**Proteins in extracellular vesicles released by Akkermansia muciniphila strain AK19 (rows 1–247 of 1485)**

Akkermansia muciniphila is a mucin-degrading gut bacterium whose clades differ in their genomes and compete when colonising the gut, partly through the extracellular vesicles they release. Vesicles from strain AK19 culture supernatant were purified by filtration, hollow-fibre concentration and ultracentrifugation. Their protein content was measured by label-free mass spectrometry, with matching against a single A. muciniphila reference genome.

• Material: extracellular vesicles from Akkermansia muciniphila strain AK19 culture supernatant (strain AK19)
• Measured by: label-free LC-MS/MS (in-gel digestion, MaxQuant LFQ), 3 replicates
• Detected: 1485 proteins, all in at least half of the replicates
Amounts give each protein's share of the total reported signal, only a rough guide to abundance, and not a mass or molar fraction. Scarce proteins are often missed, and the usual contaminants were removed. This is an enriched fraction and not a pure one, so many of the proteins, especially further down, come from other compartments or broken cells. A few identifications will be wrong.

phage capsid protein (WP_128153512.1): 8.6%; hypothetical protein (WP_012419488.1): 4.6%; hypothetical protein (WP_022398299.1): 4%; chaperonin GroEL (WP_102722434.1): 3.7%; 50S ribosomal protein L20 (WP_022396602.1): 3.5%; hypothetical protein (WP_128153774.1): 2.8%; 30S ribosomal protein S3 (WP_022397795.1): 2.8%; chaperonin GroEL (WP_035196530.1): 2.2%; 50S ribosomal protein L17 (WP_022397269.1): 1.9%; 30S ribosomal protein S5 (WP_012419977.1): 1.8%; Large ribosomal subunit protein bL28 (rpmB): 1.4%; 30S ribosomal protein S13 (WP_022396508.1): 1.3%; 50S ribosomal protein L1 (WP_022396949.1): 1.3%; hypothetical protein (WP_012420604.1): 1.3%; 50S ribosomal protein L18 (WP_022396876.1): 1.1%; hypothetical protein (WP_094139648.1): 1%; 50S ribosomal protein L21 (WP_012419537.1): 1%; 30S ribosomal protein S2 (WP_102721700.1): 0.98%; 50S ribosomal protein L13 (WP_022396002.1): 0.97%; portal protein (WP_102734018.1): 0.94%; hypothetical protein (WP_128153848.1): 0.81%; Small ribosomal subunit protein uS10 (rpsJ): 0.76%; phosphoribosylformylglycinamidine synthase subunit PurQ (WP_094136892.1): 0.75%.
sugar-binding protein (WP_102734963.1): 0.75%; 30S ribosomal protein S14 (WP_022397607.1): 0.72%; type I glyceraldehyde-3-phosphate dehydrogenase (WP_022396231.1): 0.71%; Small ribosomal subunit protein uS7 (rpsG): 0.7%; 30S ribosomal protein S8 (WP_022396874.1): 0.69%; hypothetical protein (WP_046435653.1): 0.69%; Large ribosomal subunit protein bL17 (rplQ): 0.64%; Amuc_1434 family mucin 2-degrading aspartic protease (WP_022197564.1): 0.59%; GGGtGRT protein (WP_012420931.1): 0.57%; glycine zipper 2TM domain-containing protein (WP_022396303.1): 0.57%; 50S ribosomal protein L6 (WP_102721103.1): 0.55%; hypothetical protein (WP_094139849.1): 0.53%; integration host factor subunit beta (WP_012419338.1): 0.52%; argininosuccinate synthase (WP_022198577.1): 0.51%; hypothetical protein (WP_102734849.1): 0.49%; type I glyceraldehyde-3-phosphate dehydrogenase (WP_012420455.1): 0.49%; hypothetical protein (WP_031931491.1): 0.49%; ribonuclease PH (WP_094137418.1): 0.47%; 50S ribosomal protein L1 (WP_022197880.1): 0.46%; Large ribosomal subunit protein bL20 (rplT): 0.46%; co-chaperone GroES (WP_022396241.1): 0.44%; 30S ribosomal protein S9 (WP_102734178.1): 0.43%; 50S ribosomal protein L10 (WP_012420084.1): 0.43%.
Large ribosomal subunit protein uL15 (rplO): 0.42%; 30S ribosomal protein S9 (WP_022396003.1): 0.4%; IMP dehydrogenase (WP_022197802.1): 0.39%; 30S ribosomal protein S2 (WP_012419726.1): 0.36%; Large ribosomal subunit protein uL2 (rplB): 0.36%; tetratricopeptide repeat protein (WP_167525135.1): 0.35%; 50S ribosomal protein L10 (WP_022396950.1): 0.34%; DNA-directed RNA polymerase subunit alpha (WP_012420541.1): 0.32%; triose-phosphate isomerase (WP_022397613.1): 0.29%; hypothetical protein (WP_102734017.1): 0.29%; TonB-dependent receptor (WP_161994234.1): 0.28%; hypothetical protein (WP_012420775.1): 0.27%; 50S ribosomal protein L22 (WP_022397794.1): 0.26%; HU family DNA-binding protein (WP_094136544.1): 0.26%; hypothetical protein (WP_012420851.1): 0.26%; alanine--glyoxylate aminotransferase family protein (WP_022197117.1): 0.25%; Small ribosomal subunit protein uS3 (rpsC): 0.25%; class II fructose-bisphosphate aldolase (WP_012419773.1): 0.25%; 30S ribosomal protein S17 (WP_012419351.1): 0.24%; class II aldolase/adducin family protein (WP_102721994.1): 0.24%; DNA-directed RNA polymerase subunit beta (WP_240454381.1): 0.24%; hypothetical protein (WP_128153555.1): 0.24%; Small ribosomal subunit protein uS12 (rpsL): 0.24%.
M15 family metallopeptidase (WP_094139544.1): 0.24%; ribose-phosphate pyrophosphokinase (WP_012420508.1): 0.23%; ADP-forming succinate--CoA ligase subunit beta (WP_022397861.1): 0.23%; ribosome-associated translation inhibitor RaiA (WP_022397875.1): 0.23%; hypothetical protein (WP_128153425.1): 0.22%; ATP phosphoribosyltransferase (WP_022398184.1): 0.22%; nucleoside-diphosphate kinase (WP_022396629.1): 0.22%; hypothetical protein (WP_022197104.1): 0.22%; HU family DNA-binding protein (WP_012420924.1): 0.21%; acetolactate synthase small subunit (WP_022396120.1): 0.21%; single-stranded DNA-binding protein (WP_012420891.1): 0.21%; 50S ribosomal protein L5 (WP_012419973.1): 0.2%; hypothetical protein (WP_146018184.1): 0.2%; branched-chain-amino-acid transaminase (WP_102721580.1): 0.2%; phosphoribosylformylglycinamidine synthase subunit PurQ (WP_022397582.1): 0.2%; hypothetical protein (WP_012421083.1): 0.19%; 30S ribosomal protein S4 (WP_022198459.1): 0.19%; MotA/TolQ/ExbB proton channel family protein (WP_022397596.1): 0.19%; diaminopimelate dehydrogenase (WP_022198601.1): 0.19%; Large ribosomal subunit protein uL13 (rplM): 0.18%; hypothetical protein (WP_022198672.1): 0.18%; Small ribosomal subunit protein uS13 (rpsM): 0.18%; Elongation factor Tu (tuf): 0.17%.
polyribonucleotide nucleotidyltransferase (WP_102721913.1): 0.17%; diaminopimelate dehydrogenase (WP_022397636.1): 0.17%; hypothetical protein (WP_046435964.1): 0.17%; hypothetical protein (WP_102734843.1): 0.16%; Large ribosomal subunit protein bL25 (rplY): 0.16%; hypothetical protein (WP_102734844.1): 0.16%; DNA-directed RNA polymerase subunit beta (WP_012420082.1): 0.16%; hypothetical protein (WP_102721920.1): 0.16%; triose-phosphate isomerase (WP_022198580.1): 0.16%; L-fucose isomerase (WP_102733387.1): 0.16%; 4-hydroxy-tetrahydrodipicolinate reductase (dapB): 0.15%; pyruvate:ferredoxin (flavodoxin) oxidoreductase (WP_094140598.1): 0.15%; alanine--glyoxylate aminotransferase family protein (WP_102721558.1): 0.15%; 50S ribosomal protein L9 (WP_022398118.1): 0.15%; aminoglycoside phosphotransferase family protein (WP_102721400.1): 0.15%; type II secretion system GspH family protein (WP_022396552.1): 0.15%; Large ribosomal subunit protein uL3 (rplC): 0.15%; rod shape-determining protein (WP_012419593.1): 0.15%; RNA-binding protein (WP_022396903.1): 0.15%; preprotein translocase subunit YajC (WP_157738216.1): 0.14%; serine hydrolase (WP_012420517.1): 0.14%; RHS repeat protein (WP_128157591.1): 0.14%; enoyl-ACP reductase (WP_022396700.1): 0.14%.
GDP-mannose 4,6-dehydratase (WP_102721901.1): 0.14%; hypothetical protein (WP_102734761.1): 0.14%; Amuc_1100 family pilus-like protein (WP_186266138.1): 0.14%; Amuc_1434 family mucin 2-degrading aspartic protease (WP_240454296.1): 0.14%; hypothetical protein (WP_046437400.1): 0.13%; 6-phosphofructokinase (WP_102722871.1): 0.13%; hypothetical protein (WP_128153736.1): 0.13%; tryptophanase (WP_102722314.1): 0.13%; L,D-transpeptidase family protein (WP_157738220.1): 0.13%; Large ribosomal subunit protein uL14 (rplN): 0.12%; aminoglycoside phosphotransferase family protein (WP_012419092.1): 0.12%; glucosamine-6-phosphate deaminase (WP_102734592.1): 0.12%; F0F1 ATP synthase subunit delta (WP_046436712.1): 0.12%; hypothetical protein (WP_128153431.1): 0.11%; elongation factor G (WP_012419363.1): 0.11%; NAD-dependent epimerase/dehydratase family protein (WP_012419091.1): 0.11%; efflux transporter outer membrane subunit (WP_102734658.1): 0.11%; glucose-6-phosphate isomerase (WP_102722300.1): 0.11%; ADP-forming succinate--CoA ligase subunit beta (WP_094140193.1): 0.11%; Polyribonucleotide nucleotidyltransferase (pnp): 0.11%; twin-arginine translocase TatA/TatE family subunit (WP_256943663.1): 0.11%; histidine--tRNA ligase (WP_102720980.1): 0.1%; hypothetical protein (WP_102733619.1): 0.1%.
30S ribosomal protein S15 (WP_022396563.1): 0.1%; hypothetical protein (WP_012420269.1): 0.1%; phosphopyruvate hydratase (WP_046434574.1): 0.098%; succinate dehydrogenase/fumarate reductase iron-sulfur subunit (WP_102721138.1): 0.098%; acetyl-CoA hydrolase/transferase family protein (WP_102722867.1): 0.097%; argininosuccinate synthase (WP_102722863.1): 0.097%; pyruvate, phosphate dikinase (WP_102722298.1): 0.096%; hypothetical protein (WP_102735417.1): 0.094%; Large ribosomal subunit protein bL19 (rplS): 0.092%; adenosylhomocysteinase (WP_102721202.1): 0.091%; autotransporter outer membrane beta-barrel domain-containing protein (WP_102726651.1): 0.091%; phosphoenolpyruvate carboxykinase (GTP) (WP_102734323.1): 0.091%; branched-chain-amino-acid transaminase (WP_046436520.1): 0.09%; Aspartate carbamoyltransferase catalytic subunit (pyrB): 0.09%; NADP-specific glutamate dehydrogenase (WP_102722248.1): 0.086%; hypothetical protein (WP_128153864.1): 0.086%; hypothetical protein (WP_102733429.1): 0.085%; recombinase RecA (WP_022397718.1): 0.085%; sigma-70 family RNA polymerase sigma factor (WP_179218865.1): 0.084%; superoxide dismutase (WP_046435883.1): 0.083%; bifunctional UDP-3-O-[3-hydroxymyristoyl] N-acetylglucosamine deacetylase/3-hydroxyacyl-ACP dehydratase (WP_022398288.1): 0.083%; aminotransferase class I/II-fold pyridoxal phosphate-dependent enzyme (WP_162852045.1): 0.081%; Small ribosomal subunit protein uS19 (rpsS): 0.081%.
orotidine-5-phosphate decarboxylase (WP_232051389.1): 0.081%; co-chaperone GroES (WP_012420445.1): 0.08%; hypothetical protein (WP_128153784.1): 0.08%; 3-oxoacyl-[acyl-carrier-protein] reductase (WP_022197437.1): 0.078%; molecular chaperone DnaK (WP_102732276.1): 0.078%; acyl-CoA carboxylase subunit beta (WP_022197872.1): 0.078%; ribonuclease PH (WP_240454348.1): 0.077%; Malate dehydrogenase (mdh): 0.077%; type I-C CRISPR-associated protein Cas7/Csd2 (WP_172621306.1): 0.077%; methylmalonyl-CoA mutase (WP_046436322.1): 0.075%; TonB-dependent receptor (WP_046435690.1): 0.075%; signal recognition particle protein (WP_102721508.1): 0.075%; glycine C-acetyltransferase (WP_046436027.1): 0.075%; MraZ protein (WP_012419701.1): 0.074%; hypothetical protein (WP_128153903.1): 0.073%; L,D-transpeptidase family protein (WP_128153792.1): 0.071%; thiazole synthase (WP_102732022.1): 0.071%; NUDIX domain-containing protein (WP_022198334.1): 0.07%; 30S ribosomal protein S18 (WP_012419154.1): 0.07%; bifunctional phosphoribosylaminoimidazolecarboxamide formyltransferase/IMP cyclohydrolase (WP_012420246.1): 0.068%; hypothetical protein (WP_012420657.1): 0.068%; class I SAM-dependent rRNA methyltransferase (WP_102721982.1): 0.068%; acetyl-CoA hydrolase/transferase family protein (WP_022197380.1): 0.068%.
hypothetical protein (WP_022196984.1): 0.067%; methylmalonyl-CoA mutase (WP_102722303.1): 0.067%; LPS assembly lipoprotein LptE (WP_012419661.1): 0.066%; thioredoxin family protein (WP_161994136.1): 0.064%; ketol-acid reductoisomerase (WP_102721257.1): 0.064%; hypothetical protein (WP_031930442.1): 0.063%; type II secretion system GspH family protein (WP_022198426.1): 0.063%; OmpH family outer membrane protein (WP_022198432.1): 0.062%; polysaccharide deacetylase family protein (WP_102734511.1): 0.062%; pyridoxal phosphate-dependent aminotransferase (WP_102722538.1): 0.061%; efflux RND transporter periplasmic adaptor subunit (WP_102722257.1): 0.061%; 4-hydroxy-tetrahydrodipicolinate reductase (WP_102722906.1): 0.061%; UDP-glucose 4-epimerase GalE (WP_012420166.1): 0.061%; tryptophan synthase subunit beta (WP_022396763.1): 0.061%; Ribosome-recycling factor (frr): 0.06%; alpha-glucan family phosphorylase (WP_012419293.1): 0.06%; methylmalonyl-CoA mutase subunit beta (WP_102722304.1): 0.06%; adenylosuccinate lyase (WP_102722081.1): 0.059%; hypothetical protein (WP_022397736.1): 0.058%; 30S ribosomal protein S1 (WP_102712389.1): 0.058%; hypothetical protein (WP_128153404.1): 0.058%; tryptophan--tRNA ligase (WP_046436091.1): 0.058%; transcription termination/antitermination protein NusG (WP_012420087.1): 0.058%.
autotransporter-associated beta strand repeat-containing protein (WP_128191236.1): 0.057%; 3-deoxy-7-phosphoheptulonate synthase (WP_031930484.1): 0.057%; 3-deoxy-8-phosphooctulonate synthase (WP_012419728.1): 0.057%; 50S ribosomal protein L4 (WP_012419360.1): 0.057%; Phosphoglycerate kinase (pgk): 0.057%; autotransporter outer membrane beta-barrel domain-containing protein (WP_102734861.1): 0.057%; DUF4870 domain-containing protein (WP_022397366.1): 0.056%; phenylalanine--tRNA ligase subunit alpha (WP_102722318.1): 0.056%; tetratricopeptide repeat protein (WP_102721220.1): 0.055%; pyruvate, phosphate dikinase (WP_102732613.1): 0.055%; nucleotidyltransferase (WP_102721399.1): 0.055%; FKBP-type peptidyl-prolyl cis-trans isomerase (WP_022396036.1): 0.055%; formate--tetrahydrofolate ligase (WP_102735010.1): 0.055%; plasmid mobilization relaxosome protein MobC (WP_206665620.1): 0.054%; hypothetical protein (WP_012420140.1): 0.054%; DUF5110 domain-containing protein (WP_102721148.1): 0.054%; succinate--CoA ligase subunit alpha (WP_102721768.1): 0.054%; ACP S-malonyltransferase (WP_102732184.1): 0.054%; SLC13 family permease (WP_102734372.1): 0.054%; peroxiredoxin (WP_046435424.1): 0.053%; lipid A deacylase LpxR family protein (WP_180971134.1): 0.053%; aminomethyl-transferring glycine dehydrogenase (WP_102734858.1): 0.053%; DUF883 C-terminal domain-containing protein (WP_012419221.1): 0.053%.
ribose 5-phosphate isomerase B (WP_099421501.1): 0.052%; DUF5110 domain-containing protein (WP_240451517.1): 0.052%; F0F1 ATP synthase subunit beta (WP_197736720.1): 0.052%; sugar-binding protein (WP_232051429.1): 0.05%; signal recognition particle protein (WP_094139535.1): 0.05%; ROK family protein (WP_022397646.1): 0.049%; ATP-binding protein (WP_102734227.1): 0.049%; efflux RND transporter periplasmic adaptor subunit (WP_022396811.1): 0.049%; dihydrodipicolinate synthase family protein (WP_022398258.1): 0.049%; tetratricopeptide repeat protein (WP_012420097.1): 0.048%; imidazoleglycerol-phosphate dehydratase HisB (WP_102722573.1): 0.048%; aspartate--tRNA ligase (WP_102720981.1): 0.048%; L-threonine 3-dehydrogenase (WP_219723852.1): 0.048%; autotransporter-associated beta strand repeat-containing protein (WP_128157609.1): 0.048%; hypothetical protein (WP_128153439.1): 0.048%; preprotein translocase subunit SecA (WP_022397096.1): 0.048%; prepilin-type N-terminal cleavage/methylation domain-containing protein (WP_046437118.1): 0.047%.

A phage capsid protein is the most abundant entry, and a portal protein also ranks high, which suggests that phage particles released from a prophage co-purify with the vesicles at high-speed centrifugation. Beyond that, GroEL and numerous ribosomal proteins dominate, as is common in bacterial vesicle preparations. An Amuc_1434-family aspartic protease that degrades mucin 2 is among the more abundant proteins.